## Rattus norvegicus Epb4.1 (Protein Epb4.1) [A0A0G2K161]

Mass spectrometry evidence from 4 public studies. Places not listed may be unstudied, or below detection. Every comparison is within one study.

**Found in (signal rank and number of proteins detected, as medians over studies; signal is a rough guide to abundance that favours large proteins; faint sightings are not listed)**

R28 cells | #690 of 4200 (1 study)
cardiomyocytes | #1800 of 5500 (1 study)
oligodendrocyte precursor cells | #1600 of 3400 (1 study)

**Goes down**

3 days of differentiation vs undifferentiated myoblasts [membrane-enriched fraction of rat L6 myoblast cell line differentiated into myotubes]: 1.3-fold (n=3)